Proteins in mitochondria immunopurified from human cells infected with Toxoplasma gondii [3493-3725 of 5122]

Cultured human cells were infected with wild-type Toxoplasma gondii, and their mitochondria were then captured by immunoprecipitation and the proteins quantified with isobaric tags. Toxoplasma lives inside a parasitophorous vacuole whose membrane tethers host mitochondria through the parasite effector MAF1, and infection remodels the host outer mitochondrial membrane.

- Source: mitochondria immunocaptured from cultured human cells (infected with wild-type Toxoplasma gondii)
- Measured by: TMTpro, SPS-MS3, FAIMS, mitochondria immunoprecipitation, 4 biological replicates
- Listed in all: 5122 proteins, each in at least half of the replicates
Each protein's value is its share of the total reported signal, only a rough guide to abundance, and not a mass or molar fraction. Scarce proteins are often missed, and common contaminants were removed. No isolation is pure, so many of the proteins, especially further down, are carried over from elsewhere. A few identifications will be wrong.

3493. RNASEH2A, Ribonuclease H2 subunit A from Homo sapiens	8.8 ppm, annotated in: nucleus
3494. SPDL1, Protein Spindly from Homo sapiens	8.8 ppm, annotated in: cytoplasm and cytoskeleton
3495. TGGT1_258462, Transmembrane protein from Toxoplasma gondii	8.8 ppm
3496. ST7/ST7L, Suppressor of tumorigenicity 7 protein from Homo sapiens	8.8 ppm, annotated in: membrane
3497. TGGT1_230510, Transmembrane protein from Toxoplasma gondii	8.8 ppm
3498. FARP1, FERM, ARHGEF and pleckstrin domain-containing protein 1 from Homo sapiens	8.8 ppm, annotated in: cell membrane and synapse
3499. TGGT1_201710, WD domain, G-beta repeat-containing protein from Toxoplasma gondii	8.8 ppm
3500. VARS1, Valine--tRNA ligase from Homo sapiens	8.8 ppm
3501. ZNF318, Zinc finger protein 318 from Homo sapiens	8.8 ppm, annotated in: nucleus
3502. SLX4IP, Protein SLX4IP from Homo sapiens	8.7 ppm
3503. TGGT1_211030, Uncharacterized protein from Toxoplasma gondii	8.7 ppm
3504. TGGT1_213940, CHCH domain-containing protein from Toxoplasma gondii	8.7 ppm
3505. EHD2, EH domain-containing protein 2 from Homo sapiens	8.7 ppm, annotated in: cell membrane and membrane
3506. TGGT1_225990, Acyl transferase domain-containing protein from Toxoplasma gondii	8.7 ppm
3507. DCTN4, Dynactin subunit 4 from Homo sapiens	8.7 ppm, annotated in: cytoplasm and cytoskeleton
3508. ACLY, ATP-citrate synthase from Homo sapiens	8.7 ppm, annotated in: cytoplasm and cytosol
3509. SYBU, Syntabulin from Homo sapiens	8.6 ppm, annotated in: cytoplasm and cytoskeleton
3510. TGGT1_229950, Putative 26S proteasome regulatory subunit 6b from Toxoplasma gondii	8.6 ppm
3511. PPM1D, Protein phosphatase 1D from Homo sapiens	8.6 ppm, annotated in: nucleus and cytoplasm
3512. SKA3, Spindle and kinetochore-associated protein 3 from Homo sapiens	8.6 ppm, annotated in: cytoplasm and cytoskeleton
3513. TGGT1_221180, Transmembrane protein from Toxoplasma gondii	8.6 ppm
3514. CBX1, Chromobox protein homolog 1 from Homo sapiens	8.6 ppm, annotated in: nucleus
3515. CHD7, Chromodomain-helicase-DNA-binding protein 7 from Homo sapiens	8.6 ppm, annotated in: nucleus and nucleolus
3516. ERGIC3, Endoplasmic reticulum-Golgi intermediate compartment protein 3 from Homo sapiens	8.6 ppm, annotated in: endoplasmic reticulum and Golgi
3517. ATL2, Atlastin-2 from Homo sapiens	8.6 ppm, annotated in: endoplasmic reticulum
3518. CKB, Creatine kinase B-type from Homo sapiens	8.6 ppm, annotated in: cytoplasm and cytosol
3519. RBM6, RNA-binding protein 6 from Homo sapiens	8.5 ppm, annotated in: nucleus
3520. AKNA, Microtubule organization protein AKNA from Homo sapiens	8.5 ppm, annotated in: cytoplasm and cytoskeleton
3521. RASSF1, Ras association domain-containing protein 1 from Homo sapiens	8.5 ppm, annotated in: cytoplasm and cytoskeleton
3522. AASDHPPT, L-aminoadipate-semialdehyde dehydrogenase-phosphopantetheinyl transferase from Homo sapiens	8.5 ppm, annotated in: cytoplasm and cytosol
3523. SNAP25, Synaptosomal-associated protein 25 from Homo sapiens	8.5 ppm, annotated in: cytoplasm and perinuclear region
3524. CPSF7, Cleavage and polyadenylation specificity factor subunit 7 from Homo sapiens	8.5 ppm, annotated in: nucleus and cytoplasm
3525. TGGT1_268770, protein-tyrosine-phosphatase from Toxoplasma gondii	8.5 ppm
3526. H2BC26, Histone H2B type 3-B from Homo sapiens	8.5 ppm, annotated in: nucleus and chromosome
3527. DERL1, Derlin-1 from Homo sapiens	8.5 ppm, annotated in: endoplasmic reticulum
3528. CD320, CD320 antigen from Homo sapiens	8.4 ppm, annotated in: cell membrane
3529. EP400, E1A-binding protein p400 from Homo sapiens	8.4 ppm, annotated in: nucleus
3530. VTA1, Vacuolar protein sorting-associated protein VTA1 homolog from Homo sapiens	8.4 ppm, annotated in: cytoplasm and endosome membrane
3531. KRI1, Protein KRI1 homolog from Homo sapiens	8.4 ppm
3532. TGGT1_310960, Putative vacuolar atp synthase subunit f from Toxoplasma gondii	8.4 ppm
3533. ATAD5, ATPase family AAA domain-containing protein 5 from Homo sapiens	8.4 ppm, annotated in: nucleus
3534. CYB5R1, NADH-cytochrome b5 reductase 1 from Homo sapiens	8.4 ppm, annotated in: membrane
3535. PYURF, Protein preY, mitochondrial from Homo sapiens	8.4 ppm, annotated in: mitochondrion
3536. POGLUT1, Protein O-glucosyltransferase 1 from Homo sapiens	8.4 ppm, annotated in: endoplasmic reticulum
3537. GTF2H1, General transcription factor IIH subunit 1 from Homo sapiens	8.3 ppm, annotated in: nucleus
3538. TGGT1_252360, non-specific serine/threonine protein kinase from Toxoplasma gondii	8.3 ppm
3539. ILF2, Interleukin enhancer-binding factor 2 from Homo sapiens	8.3 ppm, annotated in: nucleus and nucleolus
3540. E4F1, Transcription factor E4F1 from Homo sapiens	8.3 ppm, annotated in: nucleus and nucleoplasm
3541. TGGT1_200330, Uncharacterized protein from Toxoplasma gondii	8.3 ppm
3542. HDGFL2, Hepatoma-derived growth factor-related protein 2 from Homo sapiens	8.3 ppm, annotated in: nucleus and cytoplasm
3543. EXOC1, Exocyst complex component 1 from Homo sapiens	8.3 ppm, annotated in: midbody and midbody ring
3544. WAPL, Wings apart-like protein homolog from Homo sapiens	8.3 ppm, annotated in: nucleus and chromosome
3545. SF3B5, Splicing factor 3B subunit 5 from Homo sapiens	8.3 ppm, annotated in: nucleus
3546. TGGT1_206480, Uncharacterized protein from Toxoplasma gondii	8.2 ppm
3547. NUMBL, Numb-like protein from Homo sapiens	8.2 ppm, annotated in: cytoplasm
3548. GXYLT1, Glucoside xylosyltransferase 1 from Homo sapiens	8.2 ppm, annotated in: membrane
3549. TTC1, Tetratricopeptide repeat protein 1 from Homo sapiens	8.2 ppm
3550. TMEM65, Transmembrane protein 65 from Homo sapiens	8.2 ppm, annotated in: cell membrane and mitochondrion
3551. TGGT1_247470, Nucleolar protein 56 from Toxoplasma gondii	8.2 ppm
3552. TGGT1_271960, Uncharacterized protein from Toxoplasma gondii	8.2 ppm
3553. TGGT1_222020, Phosphoglycerate kinase from Toxoplasma gondii	8.1 ppm
3554. WDR36, WD repeat-containing protein 36 from Homo sapiens	8.1 ppm, annotated in: nucleus and nucleolus
3555. TGGT1_269885A, Rhoptry metalloprotease toxolysin TLN1 from Toxoplasma gondii	8.1 ppm
3556. MPHOSPH6, M-phase phosphoprotein 6 from Homo sapiens	8.1 ppm, annotated in: nucleus and nucleolus
3557. TFIP11, Tuftelin-interacting protein 11 from Homo sapiens	8.1 ppm, annotated in: cytoplasm and nucleus
3558. LPGAT1, Acyl-CoA:lysophosphatidylglycerol acyltransferase 1 from Homo sapiens	8.1 ppm, annotated in: endoplasmic reticulum
3559. TGGT1_232660, Hsp70 interacting protein HIP from Toxoplasma gondii	8.1 ppm
3560. SENP3, Sentrin-specific protease 3 from Homo sapiens	8.1 ppm, annotated in: nucleus and nucleolus
3561. BDP1, Transcription factor TFIIIB component B'' homolog from Homo sapiens	8.1 ppm, annotated in: nucleus
3562. PMEPA1, Protein TMEPAI from Homo sapiens	8.1 ppm, annotated in: early endosome membrane and Golgi
3563. HOOK3, Protein Hook homolog 3 from Homo sapiens	8.1 ppm, annotated in: cytoplasm and cytoskeleton
3564. KAT8, Histone acetyltransferase KAT8 from Homo sapiens	8.1 ppm, annotated in: nucleus and chromosome
3565. TGGT1_245432, Uncharacterized protein from Toxoplasma gondii	8 ppm
3566. PDK1, [Pyruvate dehydrogenase (acetyl-transferring)] kinase isozyme 1, mitochondrial from Homo sapiens	8 ppm, annotated in: mitochondrion
3567. UQCC4, Ubiquinol-cytochrome c reductase complex assembly factor 4 from Homo sapiens	8 ppm, annotated in: mitochondrion
3568. RELL1, RELT-like protein 1 from Homo sapiens	8 ppm, annotated in: cell membrane
3569. FDFT1, Squalene synthase from Homo sapiens	8 ppm, annotated in: endoplasmic reticulum
3570. PDZD8, PDZ domain-containing protein 8 from Homo sapiens	8 ppm, annotated in: endoplasmic reticulum
3571. TGGT1_228690, Phosphatidylinositol 3-and 4-kinase from Toxoplasma gondii	8 ppm
3572. TGGT1_252380, PhoD-like phosphatase metallophosphatase domain-containing protein from Toxoplasma gondii	8 ppm
3573. CTSK, Cathepsin K from Homo sapiens	7.9 ppm, annotated in: lysosome and secreted
3574. ZNF706, Zinc finger protein 706 from Homo sapiens	7.9 ppm, annotated in: cytoplasm and nucleus
3575. SPIN1, Spindlin-1 from Homo sapiens	7.9 ppm, annotated in: nucleus and nucleolus
3576. PMF1, Polyamine-modulated factor 1 from Homo sapiens	7.9 ppm, annotated in: nucleus and chromosome
3577. TGGT1_213880, Uncharacterized protein from Toxoplasma gondii	7.9 ppm
3578. TAX1BP1, Tax1-binding protein 1 from Homo sapiens	7.9 ppm, annotated in: cytoplasm and mitochondrion
3579. TGGT1_318160, MSP (Major sperm protein) domain-containing protein from Toxoplasma gondii	7.9 ppm
3580. GNPAT, Dihydroxyacetone phosphate acyltransferase from Homo sapiens	7.9 ppm, annotated in: peroxisome
3581. CC2D1A, Coiled-coil and C2 domain-containing protein 1A from Homo sapiens	7.9 ppm, annotated in: cytoplasm and nucleus
3582. NOSIP, Nitric oxide synthase-interacting protein from Homo sapiens	7.9 ppm, annotated in: cytoplasm and nucleus
3583. PRR14, Proline-rich protein 14 from Homo sapiens	7.9 ppm, annotated in: chromosome and nucleus
3584. TGGT1_294980, Transmembrane protein from Toxoplasma gondii	7.9 ppm
3585. ATP6V1F, V-type proton ATPase subunit F from Homo sapiens	7.9 ppm, annotated in: cytoplasmic vesicle and secretory vesicle
3586. BRIX1, Ribosome biogenesis protein BRX1 homolog from Homo sapiens	7.9 ppm, annotated in: nucleus and nucleolus
3587. TSPYL1, Testis-specific Y-encoded-like protein 1 from Homo sapiens	7.9 ppm, annotated in: nucleus and nucleolus
3588. RAB5IF, GEL complex subunit OPTI from Homo sapiens	7.9 ppm, annotated in: endoplasmic reticulum and mitochondrion
3589. PICALM, Phosphatidylinositol-binding clathrin assembly protein from Homo sapiens	7.8 ppm, annotated in: cell membrane and membrane
3590. OSBPL10, Oxysterol-binding protein-related protein 10 from Homo sapiens	7.8 ppm, annotated in: cytoplasm and cytoskeleton
3591. BANP, Protein BANP from Homo sapiens	7.8 ppm, annotated in: nucleus and cytoplasm
3592. TGGT1_203760, Uncharacterized protein from Toxoplasma gondii	7.8 ppm
3593. COIL, Coilin from Homo sapiens	7.8 ppm, annotated in: nucleus and cajal body
3594. NTHL1, Endonuclease III-like protein 1 from Homo sapiens	7.8 ppm, annotated in: nucleus and mitochondrion
3595. CPD, Carboxypeptidase D from Homo sapiens	7.8 ppm, annotated in: cell membrane
3596. DHX33, ATP-dependent RNA helicase DHX33 from Homo sapiens	7.8 ppm, annotated in: nucleus and nucleolus
3597. TGGT1_214210, rRNA pseudouridine synthase from Toxoplasma gondii	7.8 ppm
3598. TGGT1_276980, Transmembrane protein from Toxoplasma gondii	7.7 ppm
3599. TGGT1_239885, non-specific serine/threonine protein kinase from Toxoplasma gondii	7.7 ppm
3600. PATZ1, POZ-, AT hook-, and zinc finger-containing protein 1 from Homo sapiens	7.7 ppm, annotated in: nucleus
3601. AFG2A, ATPase family gene 2 protein homolog A from Homo sapiens	7.7 ppm, annotated in: cytoplasm and mitochondrion
3602. RBM5, RNA-binding protein 5 from Homo sapiens	7.7 ppm, annotated in: nucleus
3603. LYRM1, LYR motif-containing protein 1 from Homo sapiens	7.7 ppm, annotated in: nucleus
3604. CLCN7, H(+)/Cl(-) exchange transporter 7 from Homo sapiens	7.7 ppm, annotated in: lysosome
3605. TRIM27, Zinc finger protein RFP from Homo sapiens	7.7 ppm, annotated in: nucleus and cytoplasm
3606. APC, Adenomatous polyposis coli protein from Homo sapiens	7.7 ppm, annotated in: cell junction and adherens junction
3607. PSMD7, 26S proteasome non-ATPase regulatory subunit 7 from Homo sapiens	7.7 ppm
3608. UBE2L3, Ubiquitin-conjugating enzyme E2 L3 from Homo sapiens	7.7 ppm, annotated in: nucleus and cytoplasm
3609. SLC25A28, Mitoferrin-2 from Homo sapiens	7.6 ppm, annotated in: mitochondrion
3610. ZNF691, Zinc finger protein 691 from Homo sapiens	7.6 ppm, annotated in: nucleus
3611. OXSR1, Serine/threonine-protein kinase OSR1 from Homo sapiens	7.6 ppm, annotated in: cytoplasm
3612. YES1, Tyrosine-protein kinase Yes from Homo sapiens	7.6 ppm, annotated in: cell membrane and cytoplasm
3613. NFIB, Nuclear factor 1 B-type from Homo sapiens	7.5 ppm, annotated in: nucleus
3614. SQLE, Squalene monooxygenase from Homo sapiens	7.5 ppm, annotated in: microsome membrane and endoplasmic reticulum
3615. TUBD1, Tubulin delta chain from Homo sapiens	7.5 ppm, annotated in: nucleus and cytoplasm
3616. PSMD9, 26S proteasome non-ATPase regulatory subunit 9 from Homo sapiens	7.5 ppm
3617. ADO, 2-aminoethanethiol dioxygenase from Homo sapiens	7.5 ppm
3618. PSRC1, Proline/serine-rich coiled-coil protein 1 from Homo sapiens	7.5 ppm, annotated in: cytoplasm and cytoskeleton
3619. PSMB5, Proteasome subunit beta type-5 from Homo sapiens	7.5 ppm, annotated in: cytoplasm and nucleus
3620. RTN3, Reticulon-3 from Homo sapiens	7.5 ppm, annotated in: endoplasmic reticulum and Golgi
3621. WNT10B, Protein Wnt-10b from Homo sapiens	7.5 ppm, annotated in: secreted and extracellular space
3622. TGFBI, Transforming growth factor-beta-induced protein ig-h3 from Homo sapiens	7.5 ppm, annotated in: secreted and extracellular space
3623. TGGT1_269180, MIF4G domain-containing protein from Toxoplasma gondii	7.4 ppm
3624. CLPTM1L, Lipid scramblase CLPTM1L from Homo sapiens	7.4 ppm, annotated in: endoplasmic reticulum
3625. STX12, Syntaxin-12 from Homo sapiens	7.4 ppm, annotated in: endosome membrane and Golgi
3626. STXBP1, Syntaxin-binding protein 1 from Homo sapiens	7.4 ppm, annotated in: cytoplasm and cytosol
3627. ZNF134, Zinc finger protein 134 from Homo sapiens	7.4 ppm, annotated in: nucleus
3628. FBXL4, F-box/LRR-repeat protein 4 from Homo sapiens	7.4 ppm, annotated in: cytoplasm and nucleus
3629. GPI, Glucose-6-phosphate isomerase from Homo sapiens	7.4 ppm, annotated in: cytoplasm and secreted
3630. TGGT1_235470, Myosin A from Toxoplasma gondii	7.4 ppm
3631. GEMIN5, Gem-associated protein 5 from Homo sapiens	7.4 ppm, annotated in: nucleus and nucleoplasm
3632. RCOR3, REST corepressor 3 from Homo sapiens	7.4 ppm, annotated in: nucleus
3633. TMEM209, Transmembrane protein 209 from Homo sapiens	7.4 ppm, annotated in: membrane and nucleus
3634. TGGT1_225540, Uncharacterized protein from Toxoplasma gondii	7.4 ppm
3635. UBA5, Ubiquitin-like modifier-activating enzyme 5 from Homo sapiens	7.4 ppm, annotated in: cytoplasm and nucleus
3636. CDK17, Cyclin-dependent kinase 17 from Homo sapiens	7.3 ppm
3637. TGGT1_306400, C3H1-type domain-containing protein from Toxoplasma gondii	7.3 ppm
3638. PTCD2, Pentatricopeptide repeat-containing protein 2, mitochondrial from Homo sapiens	7.3 ppm, annotated in: mitochondrion
3639. TGGT1_301170, SAG-related sequence SRS19D from Toxoplasma gondii	7.3 ppm
3640. WDR77, Methylosome protein WDR77 from Homo sapiens	7.3 ppm, annotated in: nucleus and cytoplasm
3641. TRERF1, Transcriptional-regulating factor 1 from Homo sapiens	7.3 ppm, annotated in: nucleus
3642. WDHD1, WD repeat and HMG-box DNA-binding protein 1 from Homo sapiens	7.3 ppm, annotated in: nucleus and nucleoplasm
3643. DMD, Dystrophin from Homo sapiens	7.3 ppm, annotated in: cell membrane and sarcolemma
3644. SNRPC, U1 small nuclear ribonucleoprotein C from Homo sapiens	7.2 ppm, annotated in: nucleus
3645. GLT8D1, Glycosyltransferase 8 domain-containing protein 1 from Homo sapiens	7.2 ppm, annotated in: membrane
3646. TFPT, TCF3 fusion partner from Homo sapiens	7.2 ppm, annotated in: nucleus
3647. TGGT1_244500, Tubulin-tyrosine ligase family protein from Toxoplasma gondii	7.2 ppm
3648. CCDC50, Coiled-coil domain-containing protein 50 from Homo sapiens	7.2 ppm, annotated in: cytoplasm
3649. NICOL1, NELL2-interacting cell ontogeny regulator 1 from Homo sapiens	7.2 ppm, annotated in: secreted and cytoplasm
3650. CTSZ, Cathepsin Z from Homo sapiens	7.2 ppm, annotated in: lysosome
3651. EGFL7, Epidermal growth factor-like protein 7 from Homo sapiens	7.2 ppm, annotated in: secreted and extracellular space
3652. STK4, Serine/threonine-protein kinase 4 from Homo sapiens	7.2 ppm, annotated in: cytoplasm and nucleus
3653. TGGT1_320460, ABC transporter transmembrane region domain-containing protein from Toxoplasma gondii	7.2 ppm
3654. AXL, Tyrosine-protein kinase receptor UFO from Homo sapiens	7.2 ppm, annotated in: cell membrane
3655. SNIP1, Smad nuclear-interacting protein 1 from Homo sapiens	7.2 ppm, annotated in: nucleus
3656. ASNS, Asparagine synthetase [glutamine-hydrolyzing] from Homo sapiens	7.2 ppm
3657. PGS1, CDP-diacylglycerol--glycerol-3-phosphate 3-phosphatidyltransferase, mitochondrial from Homo sapiens	7.2 ppm, annotated in: mitochondrion
3658. KPNA1, Importin subunit alpha-5 from Homo sapiens	7.2 ppm, annotated in: cytoplasm and nucleus
3659. MRPL42, Large ribosomal subunit protein mL42 from Homo sapiens	7.2 ppm, annotated in: mitochondrion
3660. SEC14L1, SEC14-like protein 1 from Homo sapiens	7.2 ppm, annotated in: cytoplasm and Golgi
3661. SRP19, Signal recognition particle 19 kDa protein from Homo sapiens	7.1 ppm, annotated in: cytoplasm and nucleus
3662. ODF2L, Protein BCAP from Homo sapiens	7.1 ppm, annotated in: cytoplasm and cytoskeleton
3663. CC2D2A, Coiled-coil and C2 domain-containing protein 2A from Homo sapiens	7.1 ppm, annotated in: cytoplasm and cytoskeleton
3664. NFXL1, NF-X1-type zinc finger protein NFXL1 from Homo sapiens	7.1 ppm, annotated in: membrane
3665. TOMM7, Mitochondrial import receptor subunit TOM7 homolog from Homo sapiens	7.1 ppm, annotated in: mitochondrion
3666. PKP4, Plakophilin-4 from Homo sapiens	7.1 ppm, annotated in: cell junction and desmosome
3667. SEC23B, Protein transport protein Sec23B from Homo sapiens	7.1 ppm, annotated in: cytoplasmic vesicle and copii-coated vesicle membrane
3668. ZBTB21, Zinc finger and BTB domain-containing protein 21 from Homo sapiens	7.1 ppm, annotated in: nucleus
3669. EXOSC1, Exosome complex component CSL4 from Homo sapiens	7.1 ppm, annotated in: nucleus and nucleolus
3670. DYNC1LI1, Cytoplasmic dynein 1 light intermediate chain 1 from Homo sapiens	7.1 ppm, annotated in: cytoplasm and chromosome
3671. FAM50A, Protein FAM50A from Homo sapiens	7.1 ppm, annotated in: nucleus
3672. ABLIM1, Actin-binding LIM protein 1 from Homo sapiens	7.1 ppm, annotated in: cytoplasm and cytoskeleton
3673. CHST14, Carbohydrate sulfotransferase 14 from Homo sapiens	7.1 ppm, annotated in: Golgi
3674. OGT, UDP-N-acetylglucosamine--peptide N-acetylglucosaminyltransferase 110 kDa subunit from Homo sapiens	7.1 ppm, annotated in: nucleus and cytoplasm
3675. PSMD6, 26S proteasome non-ATPase regulatory subunit 6 from Homo sapiens	7.1 ppm
3676. TGGT1_310640, Phosphorylase family protein from Toxoplasma gondii	7 ppm
3677. IQGAP3, Ras GTPase-activating-like protein IQGAP3 from Homo sapiens	7 ppm
3678. KDM6B, Lysine-specific demethylase 6B from Homo sapiens	7 ppm, annotated in: nucleus
3679. INPPL1, Phosphatidylinositol 3,4,5-trisphosphate 5-phosphatase 2 from Homo sapiens	7 ppm, annotated in: cytoplasm and cytosol
3680. TGGT1_280610, Signal recognition particle receptor alpha subunit from Toxoplasma gondii	7 ppm
3681. EDEM3, ER degradation-enhancing alpha-mannosidase-like protein 3 from Homo sapiens	7 ppm, annotated in: endoplasmic reticulum
3682. TGGT1_226960, Pyrophosphate--fructose 6-phosphate 1-phosphotransferase from Toxoplasma gondii	7 ppm
3683. NCSTN, Nicastrin from Homo sapiens	7 ppm, annotated in: membrane and cytoplasmic vesicle membrane
3684. KLF11, Krueppel-like factor 11 from Homo sapiens	7 ppm, annotated in: nucleus
3685. TGGT1_224130, RL domain-containing protein from Toxoplasma gondii	7 ppm
3686. EIF3C/EIF3CL, Eukaryotic translation initiation factor 3 subunit C from Homo sapiens	7 ppm, annotated in: cytoplasm
3687. BCL2L2, Bcl-2-like protein 2 from Homo sapiens	7 ppm, annotated in: mitochondrion
3688. ZNF670, Zinc finger protein 670 from Homo sapiens	7 ppm, annotated in: nucleus
3689. VWA5A, von Willebrand factor A domain-containing protein 5A from Homo sapiens	6.9 ppm
3690. BMP6, Bone morphogenetic protein 6 from Homo sapiens	6.9 ppm, annotated in: secreted
3691. CBY1, Protein chibby homolog 1 from Homo sapiens	6.9 ppm, annotated in: nucleus and cytoplasm
3692. RABL6, Rab-like protein 6 from Homo sapiens	6.9 ppm, annotated in: cytoplasm and nucleus
3693. TGGT1_263080, Uncharacterized protein from Toxoplasma gondii	6.9 ppm
3694. RNF40, E3 ubiquitin-protein ligase BRE1B from Homo sapiens	6.9 ppm, annotated in: nucleus
3695. BRK1, Protein BRICK1 from Homo sapiens	6.9 ppm, annotated in: cytoplasm and cytoskeleton
3696. TMED2, Transmembrane emp24 domain-containing protein 2 from Homo sapiens	6.9 ppm, annotated in: cytoplasmic vesicle membrane and cytoplasmic vesicle
3697. PNPLA6, Patatin-like phospholipase domain-containing protein 6 from Homo sapiens	6.9 ppm, annotated in: endoplasmic reticulum
3698. PTPRS, Receptor-type tyrosine-protein phosphatase S from Homo sapiens	6.9 ppm, annotated in: cell membrane and cell projection
3699. TGGT1_320600, Cold-shock DNA-binding domain-containing protein from Toxoplasma gondii	6.8 ppm
3700. EIF4A1, Eukaryotic initiation factor 4A-I from Homo sapiens	6.8 ppm, annotated in: cytoplasm and perinuclear region
3701. ANXA6, Annexin A6 from Homo sapiens	6.8 ppm, annotated in: cytoplasm and melanosome
3702. ZNF207, BUB3-interacting and GLEBS motif-containing protein ZNF207 from Homo sapiens	6.8 ppm, annotated in: nucleus and chromosome
3703. SEC11C, Signal peptidase complex catalytic subunit SEC11C from Homo sapiens	6.8 ppm, annotated in: endoplasmic reticulum
3704. ARPC5L, Actin-related protein 2/3 complex subunit 5-like protein from Homo sapiens	6.8 ppm, annotated in: cytoplasm and cytoskeleton
3705. CLIC1, Chloride intracellular channel protein 1 from Homo sapiens	6.8 ppm, annotated in: nucleus and cytoplasm
3706. DDX39B, Spliceosome RNA helicase DDX39B from Homo sapiens	6.8 ppm, annotated in: nucleus and cytoplasm
3707. NCBP2, Nuclear cap-binding protein subunit 2 from Homo sapiens	6.8 ppm, annotated in: nucleus and cytoplasm
3708. TGGT1_237230, Transmembrane protein from Toxoplasma gondii	6.8 ppm
3709. HDDC2, 5'-deoxynucleotidase HDDC2 from Homo sapiens	6.8 ppm
3710. TGGT1_305340, Corepressor complex CRC230 from Toxoplasma gondii	6.8 ppm
3711. TGGT1_253650, DnaJ C terminal region domain-containing protein from Toxoplasma gondii	6.8 ppm
3712. ARSB, Arylsulfatase B from Homo sapiens	6.7 ppm, annotated in: lysosome and cell surface
3713. BAZ1A, Bromodomain adjacent to zinc finger domain protein 1A from Homo sapiens	6.7 ppm, annotated in: nucleus
3714. GALNT1, Polypeptide N-acetylgalactosaminyltransferase 1 from Homo sapiens	6.7 ppm, annotated in: Golgi and secreted
3715. PI4K2B, Phosphatidylinositol 4-kinase type 2-beta from Homo sapiens	6.7 ppm, annotated in: cytoplasm and cytosol
3716. TGGT1_257490, Prefoldin subunit 3 from Toxoplasma gondii	6.7 ppm
3717. CLNS1A, Methylosome subunit pICln from Homo sapiens	6.7 ppm, annotated in: cytoplasm and cytosol
3718. TGGT1_258458, Uncharacterized protein from Toxoplasma gondii	6.7 ppm
3719. TGGT1_272460, Transmembrane protein from Toxoplasma gondii	6.7 ppm
3720. PRKAR2B, cAMP-dependent protein kinase type II-beta regulatory subunit from Homo sapiens	6.7 ppm, annotated in: cytoplasm and cell membrane
3721. TRAF2, TNF receptor-associated factor 2 from Homo sapiens	6.7 ppm, annotated in: cytoplasm
3722. MAK16, Protein MAK16 homolog from Homo sapiens	6.6 ppm, annotated in: nucleus and nucleolus
3723. C5orf24, UPF0461 protein C5orf24 from Homo sapiens	6.6 ppm
3724. SCAMP3, Secretory carrier-associated membrane protein 3 from Homo sapiens	6.6 ppm, annotated in: membrane
3725. UTP14C, U3 small nucleolar RNA-associated protein 14 homolog C from Homo sapiens	6.6 ppm, annotated in: nucleus and nucleolus